## OSMR – Oncostatin-M-specific receptor subunit beta in Homo sapiens

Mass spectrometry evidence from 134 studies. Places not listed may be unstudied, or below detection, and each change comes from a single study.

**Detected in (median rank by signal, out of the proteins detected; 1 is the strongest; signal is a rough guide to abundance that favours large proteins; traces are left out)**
- UM-UC-3 cells; #1200 of 5200 (1 study)
- bronchoalveolar lavage fluid; #830 of 2000 (1 study)
- amniotic fluid; #880 of 1700 (2 studies, 720 to 1000)
- IMR-90 cells; #2100 of 7500 (1 study)
- LM2 cells; #2300 of 7400 (1 study)
- iPSC-derived astrocytes; #2100 of 6000 (2 studies, 860 to 3300)
- A549-ACE2 cells (Homo sapiens with Severe acute respiratory syndrome-related coronavirus); #2200 of 5700 (1 study)
- BT-549 cells; #2500 of 7200 (2 studies)
- cholangiocytes; #2600 of 7500 (1 study)
- coronary artery smooth muscle cells; #1900 of 4000 (1 study)
- SU.86.86 cells; #2900 of 7900 (1 study)
- HT-1080 cells; #3100 of 8900 (1 study)
- hepatic stellate cells; #2600 of 6400 (1 study)
- NCI-H2030 cells; #2600 of 6200 (1 study)
- BT-20 cells; #3200 of 8100 (1 study)
- A549-ACE2 cells (Homo sapiens with Severe acute respiratory syndrome coronavirus 2); #2700 of 5700 (1 study)
- PANC-1 cells; #3400 of 8600 (1 study)
- MRC-5 cells; #2800 of 5900 (1 study)
- A549-hACE2 cells; #3100 of 6700 (1 study)
- OECM-1 cells; #3200 of 6700 (1 study)
- A549-hACE2 cells (Homo sapiens with Severe acute respiratory syndrome coronavirus 2); #3300 of 6700 (1 study)
- MRC-5 cells (Homo sapiens with Simian adenovirus Y25 with Severe acute respiratory syndrome coronavirus 2); #3200 of 5900 (1 study)
- A549-ACE2 cells; #3200 of 5700 (1 study)
- synovial fibroblasts; #3300 of 6000 (1 study)
- NCI-H1568 cells; #3600 of 7200 (1 study)
- A549 cells; #3700 of 7400 (5 studies, 2100 to 5900)
- osteoblasts; #3600 of 7100 (1 study)
- fibroblasts; #3700 of 7200 (2 studies, 3200 to 4200)
- KYSE-270 cells; #4000 of 8300 (1 study)
- VL-17A cells; #3500 of 6100 (1 study)
- LM3 cells; #3300 of 5300 (1 study)
- GAMG cells; #3900 of 7000 (2 studies, 2900 to 4900)
- SUM159PT cells; #4100 of 7200 (1 study)
- A549 cells (Homo sapiens with Simian adenovirus Y25 with Severe acute respiratory syndrome coronavirus 2); #3900 of 6400 (1 study)
- granulosa cells; #3700 of 5700 (1 study)
- Huh7 cells; #4800 of 9100 (2 studies, 3800 to 5700)
- mesangial cells; #4100 of 6800 (1 study)
- HFFF-TERT fibroblasts (Homo sapiens with Human betaherpesvirus 5); #4000 of 6200 (1 study)
- MDA-MB-231 cells; #4000 of 6400 (11 studies, middle half 2900 to 4400)
- valve interstitial cells; #4500 of 7600 (1 study)
- ARPE-19 cells; #4700 of 8300 (1 study)
- DU145 cells; #4100 of 6200 (2 studies)
- placenta barrier model; #4400 of 7000 (1 study)
- mesenchymal stem cells; #4200 of 6300 (1 study)
- proximal tubular epithelial cells; #4200 of 6400 (1 study)
- TIG-3 cells; #4400 of 6700 (1 study)
- fibroblasts (Homo sapiens with Human betaherpesvirus 5); #4500 of 6900 (1 study)
- pericytes (Homo sapiens with Severe acute respiratory syndrome coronavirus 2); #4400 of 6500 (1 study)
- H441 cells; #4800 of 7600 (3 studies, 1900 to 5300)
- N/TERT-1 keratinocytes; #4500 of 6900 (1 study)
- HepG2 cells; #4900 of 8000 (4 studies, 4300 to 5900)
- kidney tubular epithelial cells; #5300 of 9200 (1 study)
- colorectal tumor; #5500 of 10000 (1 study)
- renal proximal tubular epithelial cells; #4900 of 7500 (1 study)
- dermal fibroblasts; #4900 of 7500 (2 studies, 4200 to 5600)
- renal proximal tubular epithelial cells (Homo sapiens with BK polyomavirus); #4900 of 7500 (1 study)
- T47D cells; #4800 of 6900 (1 study)
- 1321N1 cells; #6500 of 11000 (1 study)

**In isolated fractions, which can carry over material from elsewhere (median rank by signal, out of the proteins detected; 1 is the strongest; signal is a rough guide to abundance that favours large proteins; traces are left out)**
- PANC-1 cells, cell surface; #140 of 1400 (1 study)
- MIA PaCa-2 cells, culture medium; #150 of 1100 (1 study)
- pancreatic stellate cells, cell surface; #210 of 1800 (1 study)
- blood plasma, depleted of abundant proteins; #240 of 2200 (5 studies, 100 to 640)
- PANC-1 cells, culture medium; #200 of 1200 (1 study)
- HFFF-TERT fibroblasts, cell surface; #280 of 1900 (2 studies, 230 to 330)
- HaCaT cells, cell surface; #260 of 1100 (1 study)
- SUIT-2 cells, culture medium; #370 of 1900 (1 study)
- MIA PaCa-2 cells, cell surface; #340 of 1300 (1 study)
- vascular smooth muscle cells, extracellular vesicles; #750 of 3900 (1 study)
- myoblasts, membranes; #740 of 3000 (1 study)
- MDA-MB-231 cells, culture medium; #720 of 2700 (1 study)
- HCT116 cells, culture medium; #730 of 2500 (1 study)
- MRC-5 cells, membranes; #780 of 2800 (1 study)
- iPSC-derived astrocytes, culture medium; #930 of 3100 (1 study)
- A549 cells, early endosomes (Homo sapiens with Influenza A virus); #1900 of 7400 (1 study)

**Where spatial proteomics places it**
- plasma membrane; fibroblasts, SGBS preadipocytes
- endoplasmic reticulum; A549 cells

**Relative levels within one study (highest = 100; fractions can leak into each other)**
- thyroid cancer cells 100, central nervous system cancer cell lines 84, kidney cancer cell lines 76, pleura cancer cell lines 73, down to haematopoietic and lymphoid cancer cell lines 8
- BT-549 cells 100, HCC70 cells 42, HCC1954 cells 39, HCC1569 cells 37, down to SK-BR-3 cells 13
- SUM149PT cells 100, BT-20 cells 85, MDA-MB-157 cells 65, HCC38 cells 44, down to MCF7 cells 19
- BT-549 cells 100, MDA-MB-231 cells 33, HCC2157 cells 21, MDA-MB-468 cells 17, down to SUM185PE cells 12
- hepatic stellate cells 100, liver sinusoidal endothelial cells 3
- SU.86.86 cells 100, KYSE-270 cells 49
- pancreatic cancer cell lines culture medium 100, lung cancer cell lines culture medium 92, cancer-associated fibroblasts culture medium 81, colorectal cancer cell lines culture medium 40
- fractions of MDA-MB-231 cells: blebbisomes 100, small extracellular vesicles 77, motile vesicles 64, large extracellular vesicles 34

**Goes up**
- vemurafenib (24 h) vs untreated, in human A375 melanoma cells: 1.5-fold (n=3)
- nsp15 K290A EndoU mutant vs wild-type SARS-CoV-2 (72 h), in human stem cell-derived lung alveolar type II epithelial cells: 2.4-fold (n=3)
- TGS1 knockdown vs control shRNA, in human acute myeloid leukaemia cells: 2.2-fold (n=3)
- LPS (24 h) vs untreated, in differentiated polarized monolayers of human ARPE-19 cells: 1.7-fold (n=3)
- osteogenic induction for 14 days vs growth medium (day 0), mock control cells, in human ASC/TERT1 adipose-derived mesenchymal stem cells carrying an empty vector: 3.9-fold (n=3)
- first postoperative day vs before surgery, in serum of patients undergoing elective major surgery: 2.3-fold (n=20)
- BT-549 triple-negative breast cancer cells vs non-tumorigenic MCF-10A cells, in human BT-549 breast cancer cells vs human MCF-10A breast epithelial cells: 5.1-fold (n=9)
- ancestral SARS-CoV-2 (7 days) vs UV-inactivated ancestral virus, in human Calu-3 lung adenocarcinoma cells: 1.3-fold (n=3)
- ancestral SARS-CoV-2 (7 days) vs not infected, in human Calu-3 lung adenocarcinoma cells: 1.3-fold (n=3)
- alpha variant SARS-CoV-2 (7 days) vs not infected, in human Calu-3 lung adenocarcinoma cells: 1.4-fold (n=3)
- 3 µM Compound X (18 h) vs DMSO vehicle, in primary human intrahepatic cholangiocytes grown in culture: 1.6-fold (n=3)
- Torin plus ATR inhibitor vs Torin alone, in cultured human cells (FamB set): 1.5-fold (n=4)
- FBL knockdown vs scrambled control, 96 h, in cultured human cells: 1.6-fold (n=3)
- embryoid body differentiation vs undifferentiated stem cells, in embryoid bodies differentiated from human HS980 embryonic stem cells vs human HS980 embryonic stem cells: 1.5-fold (n=3)
- gefitinib-resistant HCC827/GR vs parental HCC827, in human HCC827 lung adenocarcinoma cells: 1.6-fold (n=3)
- MG132 (from 2 h after infection) vs no MG132, in vaccinia virus infection at 12 h, in human HFFF-TERT fibroblasts: 2.4-fold (n=3)
- RSL3 vs vehicle (DMSO), in human HT-1080 fibrosarcoma cells: 1.8-fold (n=3)
- PHD2 and GSTP1 double knockout vs control, in human HT29 colorectal cancer cells: 2-fold (n=3)
- 1 mM FAC vs untreated, in human Huh7 hepatoma cells: 1.5-fold (n=4)
- 10 mM FAC vs untreated, in human Huh7 hepatoma cells: 2.1-fold (n=4)
- 1 mM FAC with copper vs untreated, in human Huh7 hepatoma cells: 1.8-fold (n=4)
- 10 mM FAC with copper vs untreated, in human Huh7 hepatoma cells: 2-fold (n=4)
- iPSC-derived endothelial cells (day 21) vs undifferentiated iPSCs, in human iPSC-derived endothelial cells vs human induced pluripotent stem cells: quantified only in iEC (n=3)
- CL1-5 cell line vs CL1-0 cell line, in membrane proteins from human lung adenocarcinoma cell lines: quantified only in CL1-5 (n=3)
- A-83-01 vs no inhibitor, both with TGFb, in human LX2 hepatic stellate cells: 1.8-fold (n=3)
- 25% cell-free amniotic fluid vs none, both with TGFb, in human LX2 hepatic stellate cells: 2.4-fold (n=3)
- palbociclib (7 days) vs DMSO, in serum-containing medium, in human MDA-MB-231 breast cancer cells: 3.3-fold (n=2)
- palbociclib (7 days) vs DMSO, serum-free medium for the last 24 h, in human MDA-MB-231 breast cancer cells: 1.9-fold (n=3)
- IFN-γ (48 h) vs no IFN-γ, both with PTP4A1 siRNA, in human NCI-H1944 lung adenocarcinoma cells: 1.3-fold (n=3)
- wheldone (1 µM, 24 h) vs DMSO, in human OVCAR3 ovarian cancer cells: 2.4-fold (n=3)
- differentiation for 10 days vs undifferentiated, wild type, in human SH-SY5Y neuroblastoma cells: 3.4-fold (n=3)
- tRNALeu(TAA) transfection vs no tRNA, both with 100 nM camptothecin, in human TOV-112D ovarian cancer cells treated with transfection reagent: 1.6-fold (n=3)
- chloroquine vs untreated, in small extracellular vesicles from human triple-negative breast cancer cells: 1.6-fold (n=3)
- chloroquine vs untreated, both in MAP1LC3B knockout, in small extracellular vesicles from human triple-negative breast cancer cells: 1.4-fold (n=2)
- temozolomide for 13 days vs untreated, in human U251 glioblastoma cells under continuous temozolomide treatment: 1.6-fold (n=5)
- temozolomide for 21 days vs untreated, in human U251 glioblastoma cells under continuous temozolomide treatment: 1.9-fold (n=5)
- TBXT-inhibiting DARPin D4 vs control DARPin E3_5, both with non-targeting sgRNA, in human UM-Chor1 chordoma cells expressing Cas9: 2-fold (n=3)
- 100 mM ethanol for 48 h vs untreated, in human VL-17A cells (HepG2 derivative overexpressing alcohol dehydrogenase and CYP2E1): 1.7-fold (n=5)
- GRASP55 knockout vs wild type, in secreted proteins in culture medium of human WI-26 fibroblasts: 1.5-fold (n=4)

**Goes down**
- A. baumannii outer membrane vesicles (100 μg/ml, 3 h) vs PBS, in human A549 lung epithelial cells: 1.4-fold (n=5)
- narciclasine (24 h) vs DMSO, in human HMC3 microglial cells: 2.1-fold (n=3)
- MERS-CoV infection (24 h) vs mock, in human Huh7 hepatoma cells: 1.9-fold (n=3)
- DMAG-17 (3 days) vs untreated, in proliferative early-passage human IMR90 lung fibroblasts: 1.8-fold (n=3)
- iPSC 201B7 vs parental dermal fibroblasts, in human induced pluripotent stem cells 201B7 vs human dermal fibroblasts HDF1388 in culture: quantified only in Fibroblasts (n=3)
- large cell neuroendocrine carcinoma vs adenocarcinoma, in early-stage non-small cell lung cancer tumours: 2-fold (n=10)
- palbociclib (7 days) vs DMSO, in serum-free culture medium of human MDA-MB-231 breast cancer cells: 1.5-fold (n=3)
- TR-57 (150 nM, 48 h) vs DMSO vehicle, in human MDA-MB-231 triple-negative breast cancer cells: 1.6-fold (n=11)
- 5 uM brequinar (24 h) vs DMSO, in human PaTu-8988T pancreatic cancer cells: 1.5-fold (n=3)
- 10 µM TBBPA vs DMSO (4 days), in in vitro differentiated human SGBS adipocytes: 1.8-fold (n=4)
- MZ1-resistant vs parental, in human SUM159 breast cancer cells: 2.2-fold (n=4)

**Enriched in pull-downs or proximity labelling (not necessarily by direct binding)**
- HA-calnexin pull-down vs HA tag alone, mock-infected, in anti-HA pull-downs from human A549 cells constitutively expressing HA-tagged proteins: quantified only in CNX mock (n=4)
- HA-SARS-CoV-2 ORF3 pull-down vs control pull-down, in anti-HA pull-downs from human A549 cells expressing HA-tagged viral proteins: 6.4-fold (n=4)
- anti-PD-L1 proximity biotinylation pull-down vs IgG1 isotype control, in streptavidin pull-downs of surface proximity-biotinylated proteins from human BLM melanoma cells: 3.9-fold (n=3)
- biotinylated glycoproteins vs non-biotinylated background, parental cells, in culture medium of human 293T cells: 3.1-fold (n=4)
- Flag-UBL3 pull-down vs Flag-UBL3 C113/114A mutant pull-down, in anti-FLAG pull-downs from human MDA-MB-231 cells: quantified only in Flag-UBL3 (n=3)
- TYK2-TurboID vs TurboID-GFP-NES, no IFN-α2, in streptavidin pull-downs of biotinylated proteins from human MRC-5/hTERT lung fibroblasts expressing TurboID fusions: quantified only in TYK2 0 min (n=3)
- TYK2-TurboID vs TurboID-GFP-NES, both with IFN-α2 for 20 min, in streptavidin pull-downs of biotinylated proteins from human MRC-5/hTERT lung fibroblasts expressing TurboID fusions: quantified only in TYK2 20 min (n=3)
- TYK2-TurboID vs TurboID-GFP-NES, both with IFN-α2 for 120 min, in streptavidin pull-downs of biotinylated proteins from human MRC-5/hTERT lung fibroblasts expressing TurboID fusions: quantified only in TYK2 120 min (n=3)
- Ac4GalNAz-labelled pull-down vs vehicle (DMSO) pull-down, in streptavidin pull-downs of newly synthesized extracellular matrix proteins from human NCI-H358 lung carcinoma cell tumoroids: quantified only in tumoroid Ac4GalNAz (n=4)

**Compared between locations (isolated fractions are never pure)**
- CAF secretome vs colorectal cancer cell secretome, in Homo sapiens culture medium: 1.6-fold higher (n=9)
- hepatic stellate cells vs hepatocytes, in Homo sapiens: quantified only in Stellate cells (n=3)
- fibroblast-like synoviocytes vs mesenchymal stromal cells, in Homo sapiens: 2.2-fold higher (n=5)

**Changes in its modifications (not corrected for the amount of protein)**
- S800 phosphorylation (Q99650): 10% serum (10 min) vs untreated, in human cardiac myocytes (HCM) in culture: 2.3-fold lower (n=4)
- S826 phosphorylation (Q99650): cisplatin for 24 h vs untreated, V5-CT45 cells, in human OVCAR5 ovarian cancer cells: 2.5-fold lower (n=4)
- S877 phosphorylation (Q99650): 10% serum (10 min) vs untreated, in human ML-1 cells: 24-fold higher (n=4)